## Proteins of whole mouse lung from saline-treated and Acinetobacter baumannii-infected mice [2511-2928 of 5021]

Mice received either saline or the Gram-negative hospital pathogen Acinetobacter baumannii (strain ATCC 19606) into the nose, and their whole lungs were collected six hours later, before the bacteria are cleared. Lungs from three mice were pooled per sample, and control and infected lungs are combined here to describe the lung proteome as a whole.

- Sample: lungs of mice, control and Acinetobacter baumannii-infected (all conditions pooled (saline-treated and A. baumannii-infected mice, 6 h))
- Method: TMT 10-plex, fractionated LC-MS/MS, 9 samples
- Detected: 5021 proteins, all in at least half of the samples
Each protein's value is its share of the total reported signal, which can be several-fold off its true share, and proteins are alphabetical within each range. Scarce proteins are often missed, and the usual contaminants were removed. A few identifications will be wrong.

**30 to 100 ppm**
- Abi3
- Abi3bp
- Acox3
- Acsf3
- Acyp2
- Adam9
- Adpgk
- Agpat4
- Ahcyl1
- Ahnak2
- Aimp2
- Aldh1a2
- Aldh5a1
- Ampd2
- Ankrd17
- Anks1a
- Apoa2
- Apod
- Apoo
- Aqr
- Arfgef1
- Arfip1
- Arhgap6
- Arhgef16
- Arhgef6
- Arid1a
- Arid1b
- Arl2
- Arl3
- Armc6
- Arpc3
- Asns
- Atxn2l
- Banf1
- Basp1
- Bckdhb
- Bcr
- Bmper
- Bola1
- Brd3
- Ca8
- Cab39l
- Camk1
- Cbfb
- Ccdc186
- Ccdc25
- Cd34
- Cd5l
- Cd82
- Cdc23
- Cdc40
- Cdk14
- Cebpb
- Cep131
- Cert1
- Ces1f
- Cetn2
- Chchd2
- Chid1
- Chmp6
- Cirbp
- Cisd2
- Cluh
- Cnp
- Cops7a
- Copz1
- Coro2b
- Cpn2
- Creld2
- Cryz
- Csrp3
- Cstf3
- Ctbp2
- Ctsa
- Ctsg
- Cuta
- Cyth1
- Dapk1
- Dctn3
- Dctn4
- Dcun1d1
- Dhrs1
- Dipk2a
- Dis3l2
- Dnah5
- Dnaja1
- Dnajb2
- Dnm3
- Dnmt1
- Dop1b
- Dpf2
- Dpysl5
- Drap1
- Dynll2
- Edf1
- Efemp2
- Eif4g3
- Elane
- Elapor1
- Elp3
- Emc3
- Enoph1
- Enpp4
- Eps8l1
- Erg
- Esrp2
- Evl
- Exoc2
- Faah
- Fam91a1
- Farp2
- Fbln1
- Fdx1
- Fetub
- Fhip2a
- Fkbp8
- Fmnl2
- Fn3krp
- Fndc3b
- Fubp3
- Fundc2
- Gale
- Gatm
- Gbf1
- Gimap1
- Gipc2
- Git2
- Gk
- Glyr1
- Gm2a
- Gmppb
- Gnptab
- Golim4
- Golm2
- Gopc
- Gpd1l
- Gphn
- Gpx7
- Gstm5
- H2-Q10
- H2ac20/Hist2h2aa1
- Hacd3
- Heatr1
- Heg1
- Heph
- Hexim1
- Hm13
- Hmga1
- Hmgn2
- Hnmt
- Hopx
- Hs2st1
- Hsdl2
- Hspa12a
- Igbp1
- Igtp
- Inpp1
- Insr
- Ints3
- Irf2bp2
- Irf2bpl
- Irgm1
- Irgm2
- Iscu
- Isg15
- Isg20
- Itgb6
- Itpr2
- Kdsr
- Kpna3
- Kpna6
- L2hgdh
- Lancl1
- Larp7
- Lclat1
- Ldb3
- Lgalsl
- Limd1
- Lims2
- Lin7c
- Lrg1
- Lrrc59
- Lrrk2
- Lypla1
- Lypla2
- Magi1
- Matn4
- Mcf2l
- Mcm4
- Mecom/Prdm16
- Mia3
- Micos13
- Mocs1
- Morf4l1
- Mpeg1
- Mpi
- Msra
- Mtmr2
- Mtr
- Mybphl
- Mycbp
- Myd88
- Myg1
- Myh1
- Myo1f
- Myo9b
- Naa10
- Naxe
- Ncald
- Ncf1
- Nck2
- Ndrg2
- Ndufa8
- Ndufb5
- Ndufb9
- Ndufc2
- Ndufs5
- Ndufs7
- Nek7
- Nf2
- Nfix
- Nln
- Nmral1
- Nqo2
- Nr3c1
- Nsun2
- Ntn1
- Nubp1
- Nudcd3
- Nup107
- Nup160
- Obp1a
- Ociad2
- Oga
- Osbpl11
- P2rx7
- Pabpn1
- Paf1
- Pag1
- Pank4
- Parp4
- Pbxip1
- Pcyox1
- Pdpk1
- Pdpr
- Pdxdc1
- Pdzd8
- Pgam2
- Pggt1b
- Pgrmc1
- Phf2
- Pik3c2a
- Pir
- Pklr
- Plcg2
- Plekha2
- Plgrkt
- Plrg1
- Plscr3
- Pltp
- Pofut1
- Poglut1
- Ppm1b
- Ppox
- Ppp1r21
- Ppp3r1
- Ppp6r3
- Prkg2
- Prkra
- Prorsd1
- Prp4k
- Prpf4
- Prtn3
- Psma2
- Psmb2
- Psmb7
- Psmd7
- Psmd9
- Ptbp3
- Ptma
- Ptpn1
- Ptprg
- Pxdc1
- Pycr3
- Q8C3W1 (Uncharacterized protein C1orf198 homolog)
- Rab27b
- Rab8a
- Rabep1
- Rabgap1l
- Rabl6
- Rae1
- Rapgef4
- Rasgrp2
- Rassf2
- Rassf8
- Raver1
- Rbm25
- Rbm8a
- Rcc1
- Rela
- Renbp
- Retnlg
- Rhbdf2
- Rictor
- Rida
- Rilpl1
- Rin3
- Ripor1
- Rpa1
- Rpl10/Rpl10l
- Rpl19
- Rpl27
- Rpl35
- Rps21
- Rps28
- Rps6ka4
- Rptor
- Rraga/Rragb
- Rsph9
- RtcA
- Safb2
- Samd9l
- Scaf11
- Sec61b
- Sec62
- Seh1l
- Sema3c
- Septin10
- Septin5
- Serpinb2
- Serpind1
- Sfn
- Sfxn1
- Sgcd
- Shmt1
- Sin3a
- Sipa1l1
- Skic3
- Slc27a4
- Slc44a1
- Sltm
- Smarcb1
- Smarcc1
- Sms
- Snap29
- Snrpd3
- Snu13
- Snw1
- Spast
- Sptlc1
- Srsf3
- Srsf5
- Srsf6
- Srsf9
- Stag1
- Stard10
- Stk38
- Stx16
- Sumo2
- Sun1
- Suox
- Synpo2
- Tacc2
- Tax1bp1
- Tbc1d22a
- Tbc1d8b
- Tbcel
- Tcof1
- Tecpr1
- Tgtp1/Tgtp2
- Thbs3
- Thy1
- Timm8a1
- Timm9
- Tle3
- Tm9sf4
- Tmed2
- Tmod2
- Tp53bp2
- Tppp
- Tra2a
- Trim16
- Trim56
- Trnt1
- Tubgcp2
- Txndc17
- Txnrd2
- U2af1/U2af1l4
- Uba7
- Ubfd1
- Ubr5
- Ubxn6
- Ufc1
- Vamp7
- Vav1
- Vcan
- Vps36
- Vps45
- Vps52
- Vps8
- Vti1b
- Washc1
- Washc2
- Wasl
- Wdr13
- Wdr26
- Wdr48
- Wdr91
- Wipf1
- Xpo7
- Ylpm1
- Zfr
- Zhx2
- Znf22
- Znf326
- Znf593
- Zw10
- Zzef1